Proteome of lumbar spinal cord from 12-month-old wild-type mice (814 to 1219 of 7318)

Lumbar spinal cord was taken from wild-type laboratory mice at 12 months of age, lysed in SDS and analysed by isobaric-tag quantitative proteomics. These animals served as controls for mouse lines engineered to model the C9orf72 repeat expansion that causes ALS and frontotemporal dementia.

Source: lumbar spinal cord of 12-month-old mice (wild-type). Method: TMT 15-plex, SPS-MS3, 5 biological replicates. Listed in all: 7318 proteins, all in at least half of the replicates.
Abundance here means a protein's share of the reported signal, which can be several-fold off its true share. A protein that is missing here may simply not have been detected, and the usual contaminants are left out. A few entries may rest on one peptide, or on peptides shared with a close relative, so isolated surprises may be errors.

Rpl26 (Large ribosomal subunit protein uL24): 200 ppm; Cndp2 (Cytosolic non-specific dipeptidase): 200 ppm; Srsf2 (Serine/arginine-rich splicing factor 2): 200 ppm; Cdk5 (Cyclin-dependent kinase 5): 200 ppm; Gnb5 (Guanine nucleotide-binding protein subunit beta-5): 200 ppm; Ppif (Peptidyl-prolyl cis-trans isomerase F, mitochondrial): 200 ppm; Clasp1 (CLIP-associating protein 1): 200 ppm; Nucks1 (Nuclear ubiquitous casein and cyclin-dependent kinase substrate 1): 200 ppm; Actg1 (Actin, cytoplasmic 2): 200 ppm; Phf24 (PHD finger protein 24): 200 ppm; Syt1 (Synaptotagmin-1): 200 ppm; Ufm1 (Ubiquitin-fold modifier 1): 200 ppm; Ctnna1 (Catenin alpha-1): 200 ppm; Rtcb (RNA-splicing ligase RtcB homolog): 200 ppm; Ubqln2 (Ubiquilin-2): 200 ppm; Snx12 (Sorting nexin-12): 200 ppm.
Samm50 (Sorting and assembly machinery component 50 homolog): 200 ppm; Slc25a1 (Tricarboxylate transport protein, mitochondrial): 200 ppm; Psmb3 (Proteasome subunit beta type-3): 200 ppm; Rpl35 (Large ribosomal subunit protein uL29): 190 ppm; Ndufb5 (NADH dehydrogenase [ubiquinone] 1 beta subcomplex subunit 5, mitochondrial): 190 ppm; Pgm2l1 (Glucose 1,6-bisphosphate synthase): 190 ppm; Pip4k2a (Phosphatidylinositol 5-phosphate 4-kinase type-2 alpha): 190 ppm; Cd151 (CD151 antigen): 190 ppm; Gad1 (Glutamate decarboxylase 1): 190 ppm; Vps29 (Vacuolar protein sorting-associated protein 29): 190 ppm; Actr1b (Beta-centractin): 190 ppm; Acp1 (Low molecular weight phosphotyrosine protein phosphatase): 190 ppm; Rps13 (Small ribosomal subunit protein uS15): 190 ppm; Nono (Non-POU domain-containing octamer-binding protein): 190 ppm; Pgd (6-phosphogluconate dehydrogenase, decarboxylating): 190 ppm; Hnrnpm (Heterogeneous nuclear ribonucleoprotein M): 190 ppm.
Ogn (Mimecan): 190 ppm; Apoo (MICOS complex subunit Mic26): 190 ppm; Map6d1 (MAP6 domain-containing protein 1): 190 ppm; Kif2a (Kinesin-like protein KIF2A): 190 ppm; Hnrnpd (Heterogeneous nuclear ribonucleoprotein D0): 190 ppm; Glrx3 (Glutaredoxin-3): 190 ppm; Atp6v0d1 (V-type proton ATPase subunit d 1): 190 ppm; Dnajb4 (DnaJ homolog subfamily B member 4): 190 ppm; Rasgrf2 (Ras-specific guanine nucleotide-releasing factor 2): 190 ppm; Rpl7 (Large ribosomal subunit protein uL30): 190 ppm; Susd2 (Sushi domain-containing protein 2): 190 ppm; Mthfd1 (C-1-tetrahydrofolate synthase, cytoplasmic): 190 ppm; Esd (S-formylglutathione hydrolase): 190 ppm; Ppp2r2a (Serine/threonine-protein phosphatase 2A 55 kDa regulatory subunit B alpha isoform): 190 ppm; Pnpo (Pyridoxine-5'-phosphate oxidase): 190 ppm; Pin1 (Peptidyl-prolyl cis-trans isomerase NIMA-interacting 1): 190 ppm.
Slc25a25 (Mitochondrial adenyl nucleotide antiporter SLC25A25): 190 ppm; Kbtbd11 (Kelch repeat and BTB domain-containing protein 11): 190 ppm; Rpl18 (Large ribosomal subunit protein eL18): 190 ppm; Ap1b1 (AP-1 complex subunit beta-1): 190 ppm; Rpsa (Small ribosomal subunit protein uS2): 190 ppm; Ablim2 (Actin-binding LIM protein 2): 190 ppm; Cops4 (COP9 signalosome complex subunit 4): 190 ppm; Slc17a6 (Vesicular glutamate transporter 2): 180 ppm; Rpl3 (Large ribosomal subunit protein uL3): 180 ppm; Rpl27a (Large ribosomal subunit protein uL15): 180 ppm; Actn4 (Alpha-actinin-4): 180 ppm; Chmp1b2 (Charged multivesicular body protein 1B2): 180 ppm; Cat (Catalase): 180 ppm; Scamp1 (Secretory carrier-associated membrane protein 1): 180 ppm; Mapre1 (Microtubule-associated protein RP/EB family member 1): 180 ppm; Dap3 (Small ribosomal subunit protein mS29): 180 ppm.
Trappc10 (Trafficking protein particle complex subunit 10): 180 ppm; Prxl2a (Peroxiredoxin-like 2A): 180 ppm; Myl6 (Myosin light polypeptide 6): 180 ppm; Chchd6 (MICOS complex subunit Mic25): 180 ppm; Pdxp (Chronophin): 180 ppm; Rpl7a (Large ribosomal subunit protein eL8): 180 ppm; Add3 (Gamma-adducin): 180 ppm; Sult4a1 (Sulfotransferase 4A1): 180 ppm; Psmc2 (26S proteasome regulatory subunit 7): 180 ppm; Glod4 (Glyoxalase domain-containing protein 4): 180 ppm; Ldhd (Probable D-lactate dehydrogenase, mitochondrial): 180 ppm; Dtd1 (D-aminoacyl-tRNA deacylase 1): 180 ppm; Dlg1 (Disks large homolog 1): 180 ppm; Txnl1 (Thioredoxin-like protein 1): 180 ppm; Rab6b (Ras-related protein Rab-6B): 180 ppm; Acadm (Medium-chain specific acyl-CoA dehydrogenase, mitochondrial): 180 ppm.
Rps8 (Small ribosomal subunit protein eS8): 180 ppm; Kcna2 (Potassium voltage-gated channel subfamily A member 2): 180 ppm; Flnc (Filamin-C): 180 ppm; Septin9 (Septin-9): 180 ppm; Acad9 (Complex I assembly factor ACAD9, mitochondrial): 180 ppm; Ctbp1 (C-terminal-binding protein 1): 180 ppm; Nsfl1c (NSFL1 cofactor p47): 180 ppm; Ehd3 (EH domain-containing protein 3): 180 ppm; Uqcrq (Cytochrome b-c1 complex subunit 8): 180 ppm; Dctn3 (Dynactin subunit 3): 180 ppm; Syn3 (Synapsin-3): 180 ppm; Atl2 (Atlastin-2): 180 ppm; Ampd3 (AMP deaminase 3): 180 ppm; Cryz (Quinone oxidoreductase): 180 ppm; Tmem65 (Transmembrane protein 65): 180 ppm; Cd47 (Leukocyte surface antigen CD47): 180 ppm.
Rpl11 (Large ribosomal subunit protein uL5): 180 ppm; Hnrnpl (Heterogeneous nuclear ribonucleoprotein L): 180 ppm; Slc30a9 (Proton-coupled zinc antiporter SLC30A9, mitochondrial): 180 ppm; Spr (Sepiapterin reductase): 180 ppm; Alg2 (Alpha-1,3/1,6-mannosyltransferase ALG2): 180 ppm; Gsr (Glutathione reductase, mitochondrial): 180 ppm; Bphl (Serine hydrolase BPHL): 170 ppm; Dync1i1 (Cytoplasmic dynein 1 intermediate chain 1): 170 ppm; Clec2l (C-type lectin domain family 2 member L): 170 ppm; Hsd17b10 (3-hydroxyacyl-CoA dehydrogenase type-2): 170 ppm; Eef1b (Elongation factor 1-beta): 170 ppm; Rpl5 (Large ribosomal subunit protein uL18): 170 ppm; Hadh (Hydroxyacyl-coenzyme A dehydrogenase, mitochondrial): 170 ppm; Rps27 (Small ribosomal subunit protein eS27): 170 ppm; Rabgap1 (Rab GTPase-activating protein 1): 170 ppm; Cdv3 (Protein CDV3): 170 ppm.
Negr1 (Neuronal growth regulator 1): 170 ppm; Cul2 (Cullin-2): 170 ppm; Hars1 (Histidine--tRNA ligase, cytoplasmic): 170 ppm; Rpl23a (Large ribosomal subunit protein uL23): 170 ppm; Pafah1b3 (Platelet-activating factor acetylhydrolase IB subunit alpha1): 170 ppm; Gars1 (Glycine--tRNA ligase): 170 ppm; Mpc1 (Mitochondrial pyruvate carrier 1): 170 ppm; Rrbp1 (Ribosome-binding protein 1): 170 ppm; Get3 (ATPase GET3): 170 ppm; Myh9 (Myosin-9): 170 ppm; Mapk10 (Mitogen-activated protein kinase 10): 170 ppm; Cops5 (COP9 signalosome complex subunit 5): 170 ppm; Dmxl2 (DmX-like protein 2): 170 ppm; Ndrg4 (Protein NDRG4): 170 ppm; Dbnl (Drebrin-like protein): 170 ppm; Flot2 (Flotillin-2): 170 ppm.
Sec13 (Protein SEC13 homolog): 170 ppm; Tfam (Transcription factor A, mitochondrial): 170 ppm; Aldh4a1 (Delta-1-pyrroline-5-carboxylate dehydrogenase, mitochondrial): 170 ppm; Lasp1 (LIM and SH3 domain protein 1): 170 ppm; Hmga1 (High mobility group protein HMG-I/HMG-Y): 170 ppm; Ank1 (Ankyrin-1): 170 ppm; Rab18 (Ras-related protein Rab-18): 170 ppm; Pak1 (Serine/threonine-protein kinase PAK 1): 170 ppm; Rack1 (Small ribosomal subunit protein RACK1): 170 ppm; Aco1 (Cytoplasmic aconitate hydratase): 170 ppm; Tollip (Toll-interacting protein): 170 ppm; Hyou1 (Hypoxia up-regulated protein 1): 170 ppm; Ndufs5 (NADH dehydrogenase [ubiquinone] iron-sulfur protein 5): 170 ppm; Rplp2 (Large ribosomal subunit protein P2): 170 ppm; Adss1 (Adenylosuccinate synthetase isozyme 1): 170 ppm; Rplp0 (Large ribosomal subunit protein uL10): 170 ppm.
Hmgb1 (High mobility group protein B1): 170 ppm; Nudt3 (Diphosphoinositol polyphosphate phosphohydrolase 1): 170 ppm; Fdps (Farnesyl pyrophosphate synthase): 170 ppm; Camk2d (Calcium/calmodulin-dependent protein kinase type II subunit delta): 160 ppm; Mtch1 (Mitochondrial carrier homolog 1): 160 ppm; Asah1 (Acid ceramidase): 160 ppm; Vwa5a (von Willebrand factor A domain-containing protein 5A): 160 ppm; Coro7 (Coronin-7): 160 ppm; Rbmx (RNA-binding motif protein, X chromosome): 160 ppm; Rpl18a (Large ribosomal subunit protein eL20): 160 ppm; Lamc1 (Laminin subunit gamma-1): 160 ppm; Dnaja2 (DnaJ homolog subfamily A member 2): 160 ppm; Epn1 (Epsin-1): 160 ppm; Maob (Amine oxidase [flavin-containing] B): 160 ppm; Chmp4b (Charged multivesicular body protein 4b): 160 ppm; Fa2h (Fatty acid 2-hydroxylase): 160 ppm.
Serpina3k (Serine protease inhibitor A3K): 160 ppm; Prkcb (Protein kinase C beta type): 160 ppm; Atp6v1f (V-type proton ATPase subunit F): 160 ppm; Coro1a (Coronin-1A): 160 ppm; Acot2 (Acyl-coenzyme A thioesterase 2, mitochondrial): 160 ppm; App (Amyloid-beta precursor protein): 160 ppm; Gria2 (Glutamate receptor 2): 160 ppm; Dync1li2 (Cytoplasmic dynein 1 light intermediate chain 2): 160 ppm; Erp29 (Endoplasmic reticulum resident protein 29): 160 ppm; Dbn1 (Drebrin): 160 ppm; Ctnnb1 (Catenin beta-1): 160 ppm; Col4a1 (Collagen alpha-1(IV) chain): 160 ppm; Acot11 (Acyl-coenzyme A thioesterase 11): 160 ppm; Ttyh1 (Protein tweety homolog 1): 160 ppm; Cav1 (Caveolin-1): 160 ppm; Copa (Coatomer subunit alpha): 160 ppm.
Cops2 (COP9 signalosome complex subunit 2): 160 ppm; Eea1 (Early endosome antigen 1): 160 ppm; Fkbp4 (Peptidyl-prolyl cis-trans isomerase FKBP4): 160 ppm; Atic (Bifunctional purine biosynthesis protein ATIC): 160 ppm; Hnrnpa1 (Heterogeneous nuclear ribonucleoprotein A1): 160 ppm; Syngr3 (Synaptogyrin-3): 160 ppm; Gstm7 (Glutathione S-transferase Mu 7): 160 ppm; Plin3 (Perilipin-3): 160 ppm; Adss2 (Adenylosuccinate synthetase isozyme 2): 160 ppm; Psma1 (Proteasome subunit alpha type-1): 160 ppm; Eci1 (Enoyl-CoA delta isomerase 1, mitochondrial): 160 ppm; Rab35 (Ras-related protein Rab-35): 160 ppm; Coro1b (Coronin-1B): 150 ppm; Dnpep (Aspartyl aminopeptidase): 150 ppm; Hsd17b4 (Peroxisomal multifunctional enzyme type 2): 150 ppm; Fabp7 (Fatty acid-binding protein, brain): 150 ppm.
Rps23 (Small ribosomal subunit protein uS12): 150 ppm; Rab3c (Ras-related protein Rab-3C): 150 ppm; Sparcl1 (SPARC-like protein 1): 150 ppm; Nap1l5 (Nucleosome assembly protein 1-like 5): 150 ppm; Eml1 (Echinoderm microtubule-associated protein-like 1): 150 ppm; Cmbl (Carboxymethylenebutenolidase homolog): 150 ppm; Lmnb1 (Lamin-B1): 150 ppm; Psmd2 (26S proteasome non-ATPase regulatory subunit 2): 150 ppm; Magi1 (Membrane-associated guanylate kinase, WW and PDZ domain-containing protein 1): 150 ppm; Echdc1 (Ethylmalonyl-CoA decarboxylase): 150 ppm; Paics (Bifunctional phosphoribosylaminoimidazole carboxylase/phosphoribosylaminoimidazole succinocarboxamide synthetase): 150 ppm; Ddx3x (ATP-dependent RNA helicase DDX3X): 150 ppm; Psmd4 (26S proteasome non-ATPase regulatory subunit 4): 150 ppm; Dnajc6 (Auxilin): 150 ppm; Suclg2 (Succinate--CoA ligase [GDP-forming] subunit beta, mitochondrial): 150 ppm; Ephx1 (Epoxide hydrolase 1): 150 ppm.
Pdap1 (28 kDa heat- and acid-stable phosphoprotein): 150 ppm; Drg2 (Developmentally-regulated GTP-binding protein 2): 150 ppm; Aldh3a2 (Aldehyde dehydrogenase family 3 member A2): 150 ppm; Ankrd11 (Ankyrin repeat domain-containing protein 11): 150 ppm; Eif3a (Eukaryotic translation initiation factor 3 subunit A): 150 ppm; Clasp2 (CLIP-associating protein 2): 150 ppm; Pdcd6 (Programmed cell death protein 6): 150 ppm; Matr3 (Matrin-3): 150 ppm; Dpp6 (A-type potassium channel modulatory protein DPP6): 150 ppm; Nif3l1 (NIF3-like protein 1): 150 ppm; Uba3 (NEDD8-activating enzyme E1 catalytic subunit): 150 ppm; Lynx1 (Ly-6/neurotoxin-like protein 1): 150 ppm; Serpinh1 (Serpin H1): 150 ppm; Acot9 (Acyl-coenzyme A thioesterase 9, mitochondrial): 150 ppm; Vta1 (Vacuolar protein sorting-associated protein VTA1 homolog): 150 ppm; Cyfip2 (Cytoplasmic FMR1-interacting protein 2): 150 ppm.
Arl3 (ADP-ribosylation factor-like protein 3): 150 ppm; Blvra (Biliverdin reductase A): 150 ppm; Tubb2b (Tubulin beta-2B chain): 150 ppm; Ctsb (Cathepsin B): 150 ppm; Usp9x (Ubiquitin carboxyl-terminal hydrolase 9X): 150 ppm; Ppp3r1 (Calcineurin subunit B type 1): 150 ppm; Gad2 (Glutamate decarboxylase 2): 150 ppm; Serpina1b (Alpha-1-antitrypsin 1-2): 150 ppm; Glrb (Glycine receptor subunit beta): 150 ppm; Rpl13a (Large ribosomal subunit protein uL13): 150 ppm; Ppp1r9b (Neurabin-2): 150 ppm; Rab1b (Ras-related protein Rab-1B): 150 ppm; Prkca (Protein kinase C alpha type): 150 ppm; Ube2o ((E3-independent) E2 ubiquitin-conjugating enzyme UBE2O): 150 ppm; Decr1 (2,4-dienoyl-CoA reductase [(3E)-enoyl-CoA-producing], mitochondrial): 150 ppm; Plxna4 (Plexin-A4): 150 ppm.
Sik3 (Serine/threonine-protein kinase SIK3): 150 ppm; Ddx1 (ATP-dependent RNA helicase DDX1): 150 ppm; Isoc2a (Isochorismatase domain-containing protein 2A): 150 ppm; Lgi1 (Leucine-rich glioma-inactivated protein 1): 150 ppm; Cul1 (Cullin-1): 140 ppm; Gps1 (COP9 signalosome complex subunit 1): 140 ppm; Pcyox1 (Prenylcysteine oxidase 1): 140 ppm; Lamp1 (Lysosome-associated membrane glycoprotein 1): 140 ppm; Ttr (Transthyretin): 140 ppm; Lta4h (Leukotriene A-4 hydrolase): 140 ppm; Dip2a (Disco-interacting protein 2 homolog A): 140 ppm; Sypl1 (Synaptophysin-like protein 1): 140 ppm; Ptma (Prothymosin alpha): 140 ppm; Sorbs1 (Sorbin and SH3 domain-containing protein 1): 140 ppm; Rdx (Radixin): 140 ppm; Nmral1 (NmrA-like family domain-containing protein 1): 140 ppm.
Ganab (Neutral alpha-glucosidase AB): 140 ppm; Psma2 (Proteasome subunit alpha type-2): 140 ppm; Map2k1 (Dual specificity mitogen-activated protein kinase kinase 1): 140 ppm; Psmd12 (26S proteasome non-ATPase regulatory subunit 12): 140 ppm; Ndufb8 (NADH dehydrogenase [ubiquinone] 1 beta subcomplex subunit 8, mitochondrial): 140 ppm; Septin3 (Neuronal-specific septin-3): 140 ppm; Lgalsl (Galectin-related protein): 140 ppm; Dync1i2 (Cytoplasmic dynein 1 intermediate chain 2): 140 ppm; Kif1b (Kinesin-like protein KIF1B): 140 ppm; Slc7a14 (Solute carrier family 7 member 14): 140 ppm; Atp2b1 (Plasma membrane calcium-transporting ATPase 1): 140 ppm; Snx3 (Sorting nexin-3): 140 ppm; Vps28 (Vacuolar protein sorting-associated protein 28 homolog): 140 ppm; Psmd3 (26S proteasome non-ATPase regulatory subunit 3): 140 ppm; Cops8 (COP9 signalosome complex subunit 8): 140 ppm; Crip2 (Cysteine-rich protein 2): 140 ppm.
Rer1 (Protein RER1): 140 ppm; Lsm8 (U6 snRNA-associated Sm-like protein LSm8): 140 ppm; Eif5 (Eukaryotic translation initiation factor 5): 140 ppm; Htt (Huntingtin): 140 ppm; Myadm (Myeloid-associated differentiation marker): 140 ppm; Dhrs1 (Dehydrogenase/reductase SDR family member 1): 140 ppm; Etfdh (Electron transfer flavoprotein-ubiquinone oxidoreductase, mitochondrial): 140 ppm; Rpl31 (Large ribosomal subunit protein eL31): 140 ppm; Wdr7 (WD repeat-containing protein 7): 140 ppm; Rps17 (Small ribosomal subunit protein eS17): 140 ppm; Snph (Syntaphilin): 140 ppm; Cadm2 (Cell adhesion molecule 2): 140 ppm; Slc44a2 (Choline transporter-like protein 2): 140 ppm; Me3 (NADP-dependent malic enzyme, mitochondrial): 140 ppm; Mtarc2 (Mitochondrial amidoxime reducing component 2): 140 ppm; Hcfc1 (Host cell factor 1): 140 ppm.
Lrp1 (Prolow-density lipoprotein receptor-related protein 1): 140 ppm; Ddb1 (DNA damage-binding protein 1): 140 ppm; Ap3b2 (AP-3 complex subunit beta-2): 140 ppm; Nt5dc3 (5'-nucleotidase domain-containing protein 3): 140 ppm; Cops6 (COP9 signalosome complex subunit 6): 140 ppm; Dnaja1 (DnaJ homolog subfamily A member 1): 140 ppm; Nt5c (5'(3')-deoxyribonucleotidase, cytosolic type): 140 ppm; Ptpn11 (Tyrosine-protein phosphatase non-receptor type 11): 140 ppm; Eif4g2 (Eukaryotic translation initiation factor 4 gamma 2): 140 ppm; Acadvl (Very long-chain specific acyl-CoA dehydrogenase, mitochondrial): 140 ppm; Myh14 (Myosin-14): 140 ppm; Ppme1 (Protein phosphatase methylesterase 1): 140 ppm; Plcb1 (1-phosphatidylinositol 4,5-bisphosphate phosphodiesterase beta-1): 140 ppm; Rpl22 (Large ribosomal subunit protein eL22): 140 ppm; Fmod (Fibromodulin): 130 ppm; Rimkla (N-acetylaspartylglutamate synthase A): 130 ppm.
Grb2 (Growth factor receptor-bound protein 2): 130 ppm; Ptgr2 (Prostaglandin reductase 2): 130 ppm; Inpp1 (Inositol polyphosphate 1-phosphatase): 130 ppm; Arfgef2 (Brefeldin A-inhibited guanine nucleotide-exchange protein 2): 130 ppm; Ubxn6 (UBX domain-containing protein 6): 130 ppm; G3bp2 (Ras GTPase-activating protein-binding protein 2): 130 ppm; Cops3 (COP9 signalosome complex subunit 3): 130 ppm; Dhx9 (ATP-dependent RNA helicase A): 130 ppm; Cst3 (Cystatin-C): 130 ppm; Enoph1 (Enolase-phosphatase E1): 130 ppm; Cdc37 (Hsp90 co-chaperone Cdc37): 130 ppm; Hapln4 (Hyaluronan and proteoglycan link protein 4): 130 ppm; Bpgm (Bisphosphoglycerate mutase): 130 ppm; Nudt2 (Bis(5'-nucleosyl)-tetraphosphatase [asymmetrical]): 130 ppm; Csnk2b (Casein kinase II subunit beta): 130 ppm; Crk (Adapter molecule crk): 130 ppm.
Cpt2 (Carnitine O-palmitoyltransferase 2, mitochondrial): 130 ppm; Scamp5 (Secretory carrier-associated membrane protein 5): 130 ppm; Rab5a (Ras-related protein Rab-5A): 130 ppm; Srsf3 (Serine/arginine-rich splicing factor 3): 130 ppm; Atad3a (ATPase family AAA domain-containing protein 3A): 130 ppm; Uchl3 (Ubiquitin carboxyl-terminal hydrolase isozyme L3): 130 ppm; Kif5b (Kinesin-1 heavy chain): 130 ppm; Rpl21 (Large ribosomal subunit protein eL21): 130 ppm; Sord (Sorbitol dehydrogenase): 130 ppm; Hsdl1 (Inactive hydroxysteroid dehydrogenase-like protein 1): 130 ppm; Pfkl (ATP-dependent 6-phosphofructokinase, liver type): 130 ppm; Tmed2 (Transmembrane emp24 domain-containing protein 2): 130 ppm; Lrrtm4 (Leucine-rich repeat transmembrane neuronal protein 4): 130 ppm; Fahd1 (Oxaloacetate tautomerase FAHD1, mitochondrial): 130 ppm; Asl (Argininosuccinate lyase): 130 ppm; Them4 (Acyl-coenzyme A thioesterase THEM4): 130 ppm.
Kdsr (3-ketodihydrosphingosine reductase): 130 ppm; Pak3 (Serine/threonine-protein kinase PAK 3): 130 ppm; Fga (Fibrinogen alpha chain): 130 ppm; Wdr37 (WD repeat-containing protein 37): 130 ppm; L1cam (Neural cell adhesion molecule L1): 130 ppm; Csnk2a1 (Casein kinase II subunit alpha): 130 ppm; S100a13 (Protein S100-A13): 130 ppm; Tpd52l2 (Tumor protein D54): 130 ppm; Aifm1 (Apoptosis-inducing factor 1, mitochondrial): 130 ppm; Nckap1 (Nck-associated protein 1): 130 ppm; Camk2a (Calcium/calmodulin-dependent protein kinase type II subunit alpha): 130 ppm; Kgd4 (Alpha-ketoglutarate dehydrogenase component 4): 130 ppm; Rpl28 (Large ribosomal subunit protein eL28): 130 ppm; Klc1 (Kinesin light chain 1): 130 ppm; Ppa1 (Inorganic pyrophosphatase): 130 ppm; Ap1g1 (AP-1 complex subunit gamma-1): 130 ppm.
Rps11 (Small ribosomal subunit protein uS17): 130 ppm; Akap12 (A-kinase anchor protein 12): 130 ppm; Llgl1 (Lethal(2) giant larvae protein homolog 1): 130 ppm; Rims1 (Regulating synaptic membrane exocytosis protein 1): 130 ppm; Acot1 (Acyl-coenzyme A thioesterase 1): 130 ppm; Eif4e (Eukaryotic translation initiation factor 4E): 130 ppm; Slc16a1 (Monocarboxylate transporter 1): 130 ppm; M6pr (Cation-dependent mannose-6-phosphate receptor): 130 ppm; Eef1d (Elongation factor 1-delta): 130 ppm; Psmc6 (26S proteasome regulatory subunit 10B): 130 ppm; Psmd13 (26S proteasome non-ATPase regulatory subunit 13): 130 ppm; Sumo2 (Small ubiquitin-related modifier 2): 130 ppm; Hgs (Hepatocyte growth factor-regulated tyrosine kinase substrate): 130 ppm; Tln1 (Talin-1): 130 ppm; Pals2 (Protein PALS2): 130 ppm; Ssb (Lupus La protein homolog): 130 ppm.
Bgn (Biglycan): 130 ppm; Pfdn2 (Prefoldin subunit 2): 130 ppm; Rabggta (Geranylgeranyl transferase type-2 subunit alpha): 120 ppm; Impdh2 (Inosine-5'-monophosphate dehydrogenase 2): 120 ppm; Slc27a4 (Long-chain fatty acid transport protein 4): 120 ppm; Anp32a (Acidic leucine-rich nuclear phosphoprotein 32 family member A): 120 ppm; Sdr39u1 (Epimerase family protein SDR39U1): 120 ppm; Jam3 (Junctional adhesion molecule C): 120 ppm; Oxr1 (Oxidation resistance protein 1): 120 ppm; Ighm (Immunoglobulin heavy constant mu): 120 ppm; Gdap1l1 (Ganglioside-induced differentiation-associated protein 1-like 1): 120 ppm; Sirt5 (NAD-dependent protein deacylase sirtuin-5, mitochondrial): 120 ppm; Cul3 (Cullin-3): 120 ppm; Hspa1b (Heat shock 70 kDa protein 1B): 120 ppm; Gstz1 (Maleylacetoacetate isomerase): 120 ppm; Olfm1 (Noelin): 120 ppm.
Mfn2 (Mitofusin-2): 120 ppm; Pnpla6 (Patatin-like phospholipase domain-containing protein 6): 120 ppm; Ckap5 (Cytoskeleton-associated protein 5): 120 ppm; Hsd17b11 (Estradiol 17-beta-dehydrogenase 11): 120 ppm; Atp2b4 (Plasma membrane calcium-transporting ATPase 4): 120 ppm; Atp6ap1 (V-type proton ATPase subunit S1): 120 ppm; Klc2 (Kinesin light chain 2): 120 ppm; Iqsec1 (IQ motif and SEC7 domain-containing protein 1): 120 ppm; Cstb (Cystatin-B): 120 ppm; Clybl (Citramalyl-CoA lyase, mitochondrial): 120 ppm; Plekhb1 (Pleckstrin homology domain-containing family B member 1): 120 ppm; Lrrc59 (Leucine-rich repeat-containing protein 59): 120 ppm; Gss (Glutathione synthetase): 120 ppm; Abcf1 (ATP-binding cassette sub-family F member 1): 120 ppm; Ech1 (Delta(3,5)-Delta(2,4)-dienoyl-CoA isomerase, mitochondrial): 120 ppm; Ngly1 (Peptide-N(4)-(N-acetyl-beta-glucosaminyl)asparagine amidase): 120 ppm.
Dtd2 (D-aminoacyl-tRNA deacylase 2): 120 ppm; Rpl34 (Large ribosomal subunit protein eL34): 120 ppm; Timm44 (Mitochondrial import inner membrane translocase subunit TIM44): 120 ppm; Eif2s1 (Eukaryotic translation initiation factor 2 subunit 1): 120 ppm; Hsd17b12 (Very-long-chain 3-oxoacyl-CoA reductase): 120 ppm; Ranbp1 (Ran-specific GTPase-activating protein): 120 ppm.